# TG 18:0_20:4_22:5

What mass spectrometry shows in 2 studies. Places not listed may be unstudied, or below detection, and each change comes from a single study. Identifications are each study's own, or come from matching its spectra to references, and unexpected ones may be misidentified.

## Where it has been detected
lung airways (Mus musculus) | 1 study
pancreatic tumor cancer cells (Mus musculus) | 1 study

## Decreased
house dust mite sensitization vs saline, filtered air — microdissected lung airways of adult male BALB/c mice — 1.5× (n=8)